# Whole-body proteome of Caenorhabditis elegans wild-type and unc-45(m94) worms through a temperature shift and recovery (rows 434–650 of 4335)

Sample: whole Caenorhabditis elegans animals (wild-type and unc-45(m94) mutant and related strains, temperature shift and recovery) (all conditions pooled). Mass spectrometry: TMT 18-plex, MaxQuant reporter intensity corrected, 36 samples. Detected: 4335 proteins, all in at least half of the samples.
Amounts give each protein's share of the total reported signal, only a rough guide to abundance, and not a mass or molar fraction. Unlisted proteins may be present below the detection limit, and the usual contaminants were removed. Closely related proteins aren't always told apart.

| gene | protein id | description | share (ppm) |
| --- | --- | --- | --- |
| sucg-1 | P53589 | Succinate--CoA ligase [GDP-forming] subunit beta, mitochondrial | 620 |
| acdh-7 | Q22781 | Medium-chain specific acyl-CoA dehydrogenase, mitochondrial | 620 |
| cas-1 | Q95YA9 | Adenylyl cyclase-associated protein | 620 |
| manf-1 | Q9N3B0 | Mesencephalic astrocyte-derived neurotrophic factor homolog | 610 |
| dpy-18 | Q10576 | Prolyl 4-hydroxylase subunit alpha-1 | 610 |
| semo-1 | Q9XXF9 | Methanethiol oxidase | 610 |
| ifet-1 | Q20898 | Translational repressor ifet-1 | 610 |
| rpl-12 | P61866 | Large ribosomal subunit protein uL11 | 610 |
| his-11/his-4/his-48/… | P04255 | Histone H2B 1 | 610 |
| nduv-2 | Q20719 | Probable NADH dehydrogenase [ubiquinone] flavoprotein 2, mitochondrial | 610 |
| cyn-3 | P52011 | Peptidyl-prolyl cis-trans isomerase 3 | 610 |
| nrfl-1 | G5EDM4 | Na(+)/H(+) exchange regulatory cofactor-like protein nrfl-1 | 600 |
| uggt-1 | Q9GPA0 | UDP-Glucose Glycoprotein glucosylTransferase | 600 |
| pbs-2 | O62102 | Proteasome subunit beta type | 600 |
| rps-21 | P49197 | Small ribosomal subunit protein eS21 | 600 |
| apy-1 | Q19202 | Apyrase apy-1 | 600 |
| maoc-1 | Q19058 | MaoC-like domain-containing protein | 600 |
| hip-1 | G5EE04 | STI1 domain-containing protein | 600 |
| B0272.3 | P41938 | Probable 3-hydroxyacyl-CoA dehydrogenase B0272.3 | 600 |
| B0250.5 | Q9XTI0 | Probable 3-hydroxyisobutyrate dehydrogenase, mitochondrial | 600 |
| dct-18 | O62277 | DAF-16/FOXO Controlled, germline Tumor affecting | 600 |
| sec-23 | Q9U2Z1 | Protein transport protein SEC23 | 600 |
| cpz-2 | P92005 | cathepsin X | 590 |
| wars-1 | G5EDY2 | Tryptophan--tRNA ligase, cytoplasmic | 590 |
| rpl-14 | Q9XVE9 | Large ribosomal subunit protein eL14 | 590 |
| rpl-23A.2 | Q20647 | Large ribosomal subunit protein uL23B | 590 |
| CELE_Y71F9AL.9 | Q9N4I3 | CUE domain-containing protein | 590 |
| plp-1 | Q94230 | Transcriptional activator plp-1 | 590 |
| vbh-1 | Q9N3F4 | RNA helicase | 580 |
| fbp-1 | G5EBJ7 | Fructose-1,6-bisphosphatase isozyme 2 | 580 |
| gfi-1 | Q94246 | ET module | 580 |
| acs-13 | Q9N302 | Long-chain-fatty-acid--CoA ligase | 580 |
| rop-1 | Q27274 | RNA-binding protein RO60 | 570 |
| lpd-5 | Q9N4L8 | NADH dehydrogenase [ubiquinone] iron-sulfur protein 4, mitochondrial | 570 |
| vdac-1 | Q21752 | Probable voltage-dependent anion-selective channel | 570 |
| sdhb-1 | Q09545 | Succinate dehydrogenase [ubiquinone] iron-sulfur subunit, mitochondrial | 570 |
| gfm-1 | Q9XV52 | Elongation factor G, mitochondrial | 570 |
| nucl-1 | O45181 | Nucleolin homolog 1 | 570 |
| asp-5 | O01532 | Peptidase A1 domain-containing protein | 570 |
| fah-1 | Q94272 | Fumarylacetoacetase | 560 |
| rpn-9 | Q22253 | 26S proteasome non-ATPase regulatory subunit 13 | 560 |
| hel-1 | Q18212 | Spliceosome RNA helicase DDX39B homolog | 560 |
| hrg-11.2 | Q19853 | C-type LECtin | 560 |
| ampd-1 | H2KZ18 | AMP deaminase | 560 |
| CELE_W07E11.1 | K8F7V7 | glutamate synthase (NADH) | 560 |
| pfn-1 | Q9XW16 | Profilin-1 | 560 |
| rpt-3 | P46502 | Probable 26S proteasome regulatory subunit 6B | 560 |
| rpt-5 | O76371 | 26S protease regulatory subunit 6A | 550 |
| acer-1 | Q18599 | Acetyl-CoA hydrolase | 550 |
| rpn-7 | Q20585 | 26S proteasome non-ATPase regulatory subunit 6 | 550 |
| phb-1 | Q9BKU4 | Mitochondrial prohibitin complex protein 1 | 550 |
| deb-1 | P19826 | Vinculin | 550 |
| rpn-8 | O61792 | 26S proteasome non-ATPase regulatory subunit 7 | 550 |
| gyf-1 | Q09237 | GYF domain-containing protein gyf-1 | 550 |
| C39D10.7 | Q18529 | Chitin-binding type-2 domain-containing protein | 550 |
| F09B12.3 | O62146 | Putative phospholipase B-like 2 | 550 |
| pbs-3 | Q23237 | Proteasome subunit beta type-3 | 540 |
| tppp-1 | P91127 | Tubulin polymerization-promoting protein homolog | 540 |
| hsp-16.2 | P06582 | Heat shock protein hsp-16.2 | 540 |
| ctps-1 | G5EC98 | CTP synthase | 540 |
| mthf-1 | Q17693 | Probable methylenetetrahydrofolate reductase (NADPH) | 540 |
| CELE_T14G8.3 | Q22515 | Hypoxia up-regulated protein 1 | 540 |
| nars-1 | Q19722 | Asparagine--tRNA ligase, cytoplasmic | 540 |
| fkb-3 | O16309 | Peptidyl-prolyl cis-trans isomerase | 540 |
| vha-10 | P91303 | Probable V-type proton ATPase subunit G | 540 |
| dnpp-1 | Q19087 | Aspartyl aminopeptidase | 530 |
| alh-13 | P54889 | Probable delta-1-pyrroline-5-carboxylate synthase | 530 |
| cpz-1 | G5EGP8 | Cathepsin Z-1 | 530 |
| unc-44 | Q17490 | AO66 ankyrin | 530 |
| rpn-6.1 | Q20938 | Probable 26S proteasome regulatory subunit rpn-6.1 | 530 |
| cmd-1 | O16305 | Calmodulin | 530 |
| ZK1307.1 | Q09359 | Uncharacterized protein ZK1307.1 | 530 |
| isp-1 | O44512 | Cytochrome b-c1 complex subunit Rieske, mitochondrial | 530 |
| cpr-9 | Q20950 | Peptidase C1A papain C-terminal domain-containing protein | 530 |
| hrpa-1 | Q22037 | Heterogeneous nuclear ribonucleoprotein A1 | 530 |
| nst-1 | Q21086 | Guanine nucleotide-binding protein-like 3 homolog | 530 |
| ahsa-1 | Q93168 | Activator of Hsp90 ATPase AHSA1-like N-terminal domain-containing protein | 530 |
| CELE_T22C1.6 | Q22666 | Transport and Golgi organization protein 1 homolog | 520 |
| lec-3 | Q09581 | 32 kDa beta-galactoside-binding lectin lec-3 | 520 |
| erfa-1 | O16520 | Eukaryotic peptide chain release factor subunit 1 | 520 |
| nra-4 | H2KYE0 | Nicotinic receptor-associated protein 4 | 520 |
| ech-4 | Q09603 | Delta(3),Delta(2)-enoyl-CoA isomerase | 520 |
| F09E5.3 | Q19264 | Putative deoxyribose-phosphate aldolase | 520 |
| C05D11.1 | P48053 | Uncharacterized protein C05D11.1 | 520 |
| rps-7 | Q23312 | Small ribosomal subunit protein eS7 | 520 |
| rpl-36A | P48166 | Large ribosomal subunit protein eL42 | 520 |
| CELE_Y55F3AM.13 | Q9N362 | FH2 domain-containing protein | 520 |
| immt-1 | Q22505 | MICOS complex subunit MIC60-1 | 520 |
| fau-1 | Q18231 | Ubiquitin-like domain-containing protein | 520 |
| rps-24 | Q1XFY9 | Small ribosomal subunit protein eS24 | 520 |
| ldh-1 | Q27888 | L-lactate dehydrogenase | 520 |
| idh-2 | O17643 | Isocitrate dehydrogenase | 520 |
| pbs-5 | Q9XUV0 | Proteasome subunit pbs-5 | 510 |
| ndua-8 | Q9BL03 | NADH dehydrogenase [ubiquinone] 1 alpha subcomplex subunit 8 | 510 |
| eif-2A | Q19052 | Eukaryotic translation initiation factor 2A | 510 |
| asb-1 | Q20053 | ATP synthase F(0) complex subunit B1, mitochondrial | 510 |
| pfk-1.1 | Q9TZL8 | ATP-dependent 6-phosphofructokinase 1 | 510 |
| rps-27A | P37165 | Ubiquitin-like protein 1-ribosomal protein eS31 fusion protein | 510 |
| srpa-72 | P91240 | Signal recognition particle subunit SRP72 | 510 |
| puf-12 | Q09622 | Pumilio domain-containing protein 12 | 500 |
| T22D1.3 | Q9GZH3 | Inosine-5'-monophosphate dehydrogenase | 500 |
| adr-1 | Q9U3D6 | A-to-I RNA editing regulator adr-1 | 500 |
| Q17686 | Q17686 | Aminoacylase-1 | 500 |
| spig-20 | Q95YC6 | Neuropeptide-Like Protein | 500 |
| ttr-2 | P34500 | Transthyretin-like protein 2 | 500 |
| acdh-3 | O44549 | Short/branched chain specific acyl-CoA dehydrogenase, mitochondrial | 500 |
| CELE_F53F1.2 | P91997 | NADP-dependent oxidoreductase domain-containing protein | 500 |
| snu-13 | Q21568 | Small nuclear ribonucleoprotein associated homolog 13 | 500 |
| cpt-2 | G5ECS9 | Calponin-homology (CH) domain-containing protein | 500 |
| yrs-2 | G5ED95 | Tyrosine--tRNA ligase | 500 |
| men-1 | Q9U296 | Malic enzyme | 500 |
| cyn-1 | P52009 | Peptidyl-prolyl cis-trans isomerase 1 | 500 |
| lys-4 | Q20964 | LYSozyme | 500 |
| dhs-6 | Q09979 | Hydroxysteroid dehydrogenase-like protein 2 | 500 |
| hars-1 | P34183 | Histidine--tRNA ligase | 500 |
| ppw-1 | Q86NJ8 | Piwi-like protein | 490 |
| ifa-4 | P90900 | Intermediate filament protein ifa-4 | 490 |
| alh-6 | G5EC31 | Multifunctional fusion protein | 490 |
| bckd-1A | O45924 | 2-oxoisovalerate dehydrogenase subunit alpha, mitochondrial | 490 |
| pycr-1 | Q21544 | Pyrroline-5-carboxylate reductase | 490 |
| hsp-12.2 | P34328 | Heat shock protein Hsp-12.2 | 490 |
| C27H6.8 | O17606 | MYG1 protein C27H6.8 | 490 |
| acly-1 | P53585 | Probable ATP-citrate synthase | 490 |
| map-2 | H1UBK1 | Methionine aminopeptidase 2 | 490 |
| txdc-12.1 | Q9NA78 | Thioredoxin domain-containing protein | 490 |
| hrpk-1 | P91277 | Heterogeneous nuclear ribonucleoprotein K homolog | 490 |
| pqn-22 | V6CKH6 | Zasp-like motif domain-containing protein | 480 |
| abcf-2 | G5EFG4 | ABC transporter domain-containing protein | 480 |
| paa-1 | Q09543 | Probable serine/threonine-protein phosphatase PP2A regulatory subunit | 480 |
| sip-1 | Q20363 | Stress-induced protein 1 | 480 |
| alp-1 | G5EFL5 | PDZ and LIM domain protein Zasp | 480 |
| far-2 | P34383 | Fatty-acid and retinol-binding protein 2 | 480 |
| mmcm-1 | Q23381 | Probable methylmalonyl-CoA mutase, mitochondrial | 480 |
| cey-1 | O62213 | CSD domain-containing protein | 480 |
| cpn-1 | G5EFB5 | CPN-1 | 470 |
| gst-27 | Q9NAB3 | glutathione transferase | 470 |
| asp-3 | P55956 | Aspartic protease 3 | 470 |
| erfa-3 | O45622 | Tr-type G domain-containing protein | 470 |
| aly-3 | Q21559 | Chromatin target of PRMT1 protein C-terminal domain-containing protein | 470 |
| sucl-2 | O02642 | Succinate--CoA ligase [ADP/GDP-forming] subunit alpha, mitochondrial | 470 |
| vha-14 | P34462 | V-type proton ATPase subunit D | 470 |
| ngp-1 | Q9XXN4 | Nucleolar GTP-binding protein 2 | 470 |
| rpt-2 | O16368 | Probable 26S proteasome regulatory subunit 4 | 470 |
| CELE_F46H5.7 | H2L049 | AMPK1_CBM domain-containing protein | 470 |
| hpo-34 | Q93636 | ZM domain-containing protein | 470 |
| abcf-3 | Q20306 | ABC transporter domain-containing protein | 470 |
| dao-2 | Q86LS4 | Domain of unknown function DB domain-containing protein | 460 |
| clik-3 | O61848 | CaLponIn-liKe proteins | 460 |
| copb-1 | Q9TYL9 | Coatomer subunit beta | 460 |
| ndua-2 | Q9XWG2 | NADH dehydrogenase [ubiquinone] 1 alpha subcomplex subunit 2 | 460 |
| paic-1 | Q10457 | Probable multifunctional protein ADE2 | 460 |
| lro-1 | L8E833 | Lysosome-Related Organelle protein | 460 |
| K12H4.7 | P34528 | Putative serine protease K12H4.7 | 460 |
| xdh-1 | O17892 | xanthine dehydrogenase | 460 |
| nifk-1 | Q22135 | RRM domain-containing protein | 460 |
| CELE_F21C10.9 | Q19661 | N-acetyltransferase domain-containing protein | 460 |
| vps-13a | Q94010 | Vacuolar protein sorting-associated protein 13 | 450 |
| sod-2 | P31161 | Superoxide dismutase [Mn] 1, mitochondrial | 450 |
| vit-1 | P55155 | Vitellogenin-1 | 450 |
| alh-4 | Q8MXJ7 | Aldehyde dehydrogenase | 450 |
| aagr-4 | O17352 | Glycoside hydrolase family 31 N-terminal domain-containing protein | 450 |
| ppm-1.A | Q19775 | Protein phosphatase ppm-1.A | 450 |
| dpt-1 | Q9U3K7 | Dipeptidyl peptidase 3 | 450 |
| rpt-6 | Q9XTT9 | 26S proteasome regulatory subunit 8 | 450 |
| pas-2 | Q27488 | Proteasome subunit alpha type-2 | 450 |
| eif-3.L | Q95QW0 | Eukaryotic translation initiation factor 3 subunit L | 450 |
| rplp-1 | P91913 | Large ribosomal subunit protein P1 | 450 |
| pdhb-1 | O44451 | Pyruvate dehydrogenase E1 component subunit beta, mitochondrial | 450 |
| dyn-1 | P39055 | Dynamin | 450 |
| C35B1.5 | O45060 | Thioredoxin domain-containing protein | 450 |
| eif-3.E | O61820 | Eukaryotic translation initiation factor 3 subunit E | 450 |
| rab-1 | Q9UAQ6 | RAB family | 450 |
| cox-5A | P55954 | Cytochrome c oxidase subunit 5A, mitochondrial | 450 |
| eif-1.a | Q9TXU7 | Eukaryotic translation initiation factor 4C | 450 |
| gsnl-1 | Q21253 | Gelsolin-like protein 1 | 440 |
| fipr-21 | Q20277 | FIP (Fungus-Induced Protein) Related | 440 |
| sod-1 | P34697 | Superoxide dismutase [Cu-Zn] | 440 |
| skr-3 | G5EE67 | Skp1-related protein | 440 |
| acdh-10 | Q22347 | Probable medium-chain specific acyl-CoA dehydrogenase 10, mitochondrial | 440 |
| nduf-9 | Q9N3H3 | NADH dehydrogenase [ubiquinone] 1 alpha subcomplex subunit 9, mitochondrial | 440 |
| daf-22 | G5EDP2 | Non-specific lipid-transfer protein-like 2 | 440 |
| eel-1 | Q9GUP2 | HECT-type E3 ubiquitin transferase | 440 |
| cey-4 | G5EDV3 | CSD domain-containing protein | 440 |
| unc-43 | O62305 | Calcium/calmodulin-dependent protein kinase type II | 440 |
| eif-3.K | Q9XUP3 | Eukaryotic translation initiation factor 3 subunit K | 440 |
| prp-19 | Q10051 | Pre-mRNA-processing factor 19 | 440 |
| CELE_F55B11.2 | O17891 | DUF19 domain-containing protein | 440 |
| nmy-2 | G5EBY3 | Myosin-11 | 430 |
| hadb-1 | P34255 | Probable 3-ketoacyl-CoA thiolase | 430 |
| srpa-68 | Q20822 | Signal recognition particle subunit SRP68 | 430 |
| pas-6 | O44156 | Proteasome subunit alpha type-1 | 430 |
| CELE_F58B4.5 | Q20974 | CHK kinase-like domain-containing protein | 430 |
| pah-1 | P90925 | Phenylalanine-4-hydroxylase | 430 |
| gst-36 | Q09607 | Probable glutathione S-transferase gst-36 | 430 |
| dnj-19 | O16303 | DNaJ domain (Prokaryotic heat shock protein) | 430 |
| ztf-7 | Q20448 | Zinc finger protein ztf-7 | 430 |
| maph-1.1 | P91859 | Microtubule-associated protein homolog maph-1.1 | 430 |
| ifd-2 | Q19782 | Intermediate filament protein ifd-2 | 430 |
| tni-3 | Q9XUN9 | Troponin I 3 | 430 |
| ard-1 | Q19102 | 3-hydroxyacyl-CoA dehydrogenase type-2 | 430 |
| calu-1 | G5EBH7 | Reticulocalbin-3 | 420 |
| cap-1 | P34685 | F-actin-capping protein subunit alpha | 420 |
| dnj-12 | O45502 | DNaJ domain (Prokaryotic heat shock protein) | 420 |
| fubl-1 | Q17935 | K Homology domain-containing protein | 420 |
| pab-2 | Q19579 | Polyadenylate-binding protein | 420 |
| fubl-2 | Q23487 | K Homology domain-containing protein | 420 |
| acs-5 | Q9XWD1 | Long-chain-fatty-acid--CoA ligase | 420 |
| cars-1 | A0A061ACL3 | Cysteine--tRNA ligase, cytoplasmic | 420 |
| his-1 | P62784 | Histone H4 | 420 |
| mbf-1 | Q9XTV4 | HTH cro/C1-type domain-containing protein | 420 |
| nduf-5 | Q9N3D9 | NADH dehydrogenase [ubiquinone] iron-sulfur protein 5 | 420 |
| F13E6.1 | P55326 | Uncharacterized protein F13E6.1 | 420 |
| nuo-2 | Q86NC2 | NADH dehydrogenase [ubiquinone] iron-sulfur protein 3, mitochondrial | 420 |
| gas-1 | Q93873 | Probable NADH dehydrogenase [ubiquinone] iron-sulfur protein 2, mitochondrial | 410 |
| CELE_ZK1307.8 | G5EC87 | Glucosidase 2 subunit beta | 410 |
| pbs-4 | P91477 | Proteasome subunit beta type-2 | 410 |
| CELE_T09B4.8 | O02158 | Alanine--glyoxylate aminotransferase 2, mitochondrial | 410 |